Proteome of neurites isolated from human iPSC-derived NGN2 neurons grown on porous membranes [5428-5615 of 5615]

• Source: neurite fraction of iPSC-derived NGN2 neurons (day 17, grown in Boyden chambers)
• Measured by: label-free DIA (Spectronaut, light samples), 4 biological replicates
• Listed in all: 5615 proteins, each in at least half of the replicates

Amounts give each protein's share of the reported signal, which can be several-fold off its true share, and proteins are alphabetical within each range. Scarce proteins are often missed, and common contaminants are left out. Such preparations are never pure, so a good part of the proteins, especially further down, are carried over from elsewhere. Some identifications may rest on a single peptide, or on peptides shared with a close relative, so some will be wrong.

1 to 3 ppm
• ASPHD2: usual location: membrane
• BOD1L1: usual location: chromosome
• CELF4: usual location: nucleus and cytoplasm
• DEPTOR: usual location: lysosome
• DHX16: usual location: nucleus and nucleoplasm
• DNAJB14: usual location: endoplasmic reticulum and nucleus
• EMC10: usual location: endoplasmic reticulum and secreted
• ERCC2: usual location: nucleus and cytoplasm
• FXR1: usual location: cytoplasm and cytoplasmic ribonucleoprotein granule
• GGT5: usual location: membrane
• GPATCH4
• HECW1: usual location: cytoplasm
• IKBKG: usual location: cytoplasm and nucleus
• LMF2: usual location: endoplasmic reticulum
• MDK: usual location: secreted
• MMP14: usual location: cell membrane and melanosome
• NABP2: usual location: nucleus
• NOC3L: usual location: nucleus and nucleolus
• PPP2R2C
• PRPS2
• PURA: usual location: nucleus
• RBM33: usual location: nucleus and cytoplasm
• RCOR2: usual location: nucleus
• S100A11: usual location: cytoplasm and nucleus
• SCAF8: usual location: nucleus
• SEC61A1: usual location: endoplasmic reticulum
• SMC4: usual location: nucleus and cytoplasm
• SRSF9: usual location: nucleus
• STAT3: usual location: cytoplasm and nucleus
• SUMO1: usual location: nucleus and cytoplasm
• SYVN1: usual location: endoplasmic reticulum
• TATDN3: usual location: nucleus
• TENT4B: usual location: nucleus and nucleolus
• TIAL1: usual location: nucleus and cytoplasm
• TOMM5: usual location: mitochondrion
• TRAF3IP1: usual location: cytoplasm and cytoskeleton
• TTI1: usual location: cytoplasm
• UTP14A: usual location: nucleus and nucleolus
• WDR36: usual location: nucleus and nucleolus
• XAB2: usual location: nucleus
• YIPF4: usual location: Golgi
• ZNF207: usual location: nucleus and chromosome

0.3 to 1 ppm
• ASAP3: usual location: cytoplasm
• BAIAP3: usual location: cytoplasm and cytosol
• CAPG: usual location: nucleus and cytoplasm
• CCDC97: usual location: nucleus
• CHERP: usual location: cytoplasm and perinuclear region
• CSRP2: usual location: nucleus
• DDX23: usual location: nucleus and chromosome
• DDX50: usual location: nucleus and nucleolus
• DEK: usual location: nucleus
• DGKB: usual location: postsynaptic cell membrane and cell membrane
• DNAJC17: usual location: cytoplasm and nucleus
• DOCK9: usual location: endomembrane system
• DOLK: usual location: endoplasmic reticulum
• DPPA4: usual location: nucleus
• ECE1: usual location: cell membrane
• EPG5: usual location: cytoplasm and perinuclear region
• FAAP100: usual location: nucleus
• FBXO38: usual location: cytoplasm and cytosol
• FGD5: usual location: cytoplasm and cytoskeleton
• FKBP15: usual location: cytoplasm and cell projection
• GLT8D1: usual location: membrane
• GNPNAT1: usual location: Golgi and endosome membrane
• GTF2F1: usual location: nucleus
• KCNA6: usual location: cell membrane
• LRIG1: usual location: cell membrane
• LRRC14: usual location: cytoplasm
• LRRC49: usual location: cytoplasm and cytoskeleton
• MOCS1
• NCAPH: usual location: nucleus and cytoplasm
• NELFE: usual location: nucleus and chromosome
• NOP58: usual location: nucleus and nucleolus
• OTUD4: usual location: cytoplasm and nucleus
• PLOD1: usual location: rough endoplasmic reticulum membrane
• PLXDC2: usual location: membrane
• PMEL: usual location: endoplasmic reticulum and Golgi
• PPCDC
• PRMT3: usual location: cytoplasm and cytosol
• RBM12: usual location: nucleus
• RBM28: usual location: nucleus and nucleolus
• RPA1: usual location: nucleus and pml body
• RPLP1
• RPS15: usual location: cytoplasm
• RPS27L
• SCGB2A1: usual location: secreted
• SEMA6A: usual location: cell membrane
• SF3A2: usual location: nucleus
• SFXN2: usual location: mitochondrion
• SMARCC2: usual location: nucleus
• SMARCE1: usual location: nucleus
• SMC6: usual location: nucleus and chromosome
• SMU1: usual location: cytoplasm and nucleus
• STAU2: usual location: cytoplasm and nucleus
• TK1: usual location: cytoplasm
• TK2: usual location: mitochondrion
• TMBIM6: usual location: endoplasmic reticulum
• USP34
• UTP20: usual location: nucleus and nucleolus
• VLDLR: usual location: cell membrane and membrane
• XPO6: usual location: nucleus and cytoplasm
• YBX3: usual location: cytoplasm and nucleus
• YTHDF2: usual location: cytoplasm and cytosol
• YY1: usual location: nucleus
• ZNF326: usual location: nucleus

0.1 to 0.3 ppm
• ARHGEF10
• COA3: usual location: mitochondrion
• CPSF7: usual location: nucleus and cytoplasm
• DDX46: usual location: nucleus and cajal body
• FBLL1: usual location: nucleus and nucleolus
• FRAS1: usual location: cell membrane
• FXN: usual location: mitochondrion and cytoplasm
• HNRNPUL1: usual location: nucleus
• HS2ST1: usual location: Golgi
• LSM7: usual location: nucleus
• NSL1: usual location: nucleus and chromosome
• PARD6A: usual location: cytoplasm and cell membrane
• PDCD4: usual location: nucleus and cytoplasm
• PIH1D2
• PLRG1: usual location: nucleus
• POLR1D: usual location: nucleus and nucleolus
• RCC2: usual location: nucleus and nucleolus
• SDF2L1: usual location: endoplasmic reticulum
• TBC1D9
• TBX15: usual location: nucleus

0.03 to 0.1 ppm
• FANCI: usual location: nucleus and cytoplasm
• MATR3: usual location: nucleus
• NBN: usual location: nucleus and chromosome
• NOVA1: usual location: nucleus
• PCID2: usual location: cytoplasm and nucleus
• PRRC2B
• RAD50: usual location: nucleus and chromosome
• SMARCAD1: usual location: nucleus and chromosome
• TSPAN6: usual location: membrane

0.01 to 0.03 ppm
• AFG2A: usual location: cytoplasm and mitochondrion
• EFNA3: usual location: cell membrane
• NOC2L: usual location: nucleus and nucleoplasm

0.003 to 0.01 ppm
• ADA: usual location: cell membrane and cell junction
• ANAPC11: usual location: cytoplasm and nucleus
• ANP32E: usual location: cytoplasm and nucleus
• ARL6IP1: usual location: endomembrane system and endoplasmic reticulum
• CBX1: usual location: nucleus
• CHD5: usual location: nucleus and chromosome
• COG1: usual location: Golgi
• CRIM1: usual location: secreted and cell membrane
• DNAJC9: usual location: nucleus and cytoplasm
• EMG1: usual location: nucleus and nucleolus
• GALNT16: usual location: Golgi
• KCNH2: usual location: cell membrane
• KIF2C: usual location: cytoplasm and cytoskeleton
• KLHDC4
• MED12: usual location: nucleus
• MGMT: usual location: nucleus
• MPG: usual location: cytoplasm and mitochondrion
• MRPL50: usual location: mitochondrion
• MTPAP: usual location: cytoplasm and mitochondrion
• MUL1: usual location: mitochondrion and peroxisome
• NIM1K
• NUDT15
• PARP4: usual location: cytoplasm and nucleus
• PELP1: usual location: nucleus and nucleolus
• PPIL4: usual location: nucleus
• PPP1R12B: usual location: cytoplasm and cytoskeleton
• PPP2R1B
• PRORSD1P
• RALGDS: usual location: cytoplasm and nucleus
• RBM26
• REM2: usual location: cell membrane
• RYR2: usual location: sarcoplasmic reticulum membrane
• SLC16A2: usual location: cell membrane and apical cell membrane
• SLC38A2: usual location: cell membrane
• SMC2: usual location: nucleus and cytoplasm
• SPRY2: usual location: cytoplasm and cytoskeleton
• TMEM181: usual location: membrane
• TSR1: usual location: nucleus and nucleolus
• USP27X: usual location: cytoplasm and cytosol
• WDHD1: usual location: nucleus and nucleoplasm

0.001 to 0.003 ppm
• B3GLCT: usual location: endoplasmic reticulum
• CHM: usual location: cytoplasm and cytosol
• CUX1: usual location: Golgi
• DCAF11
• MGA: usual location: nucleus
• POLE: usual location: nucleus
• RPP40: usual location: nucleus and nucleolus
• TMEM214: usual location: endoplasmic reticulum
• TMEM9: usual location: lysosome and late endosome membrane

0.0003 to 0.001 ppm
• TRIM21: usual location: cytoplasm and cytoplasmic vesicle

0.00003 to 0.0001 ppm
• GNAT2: usual location: cell projection and cilium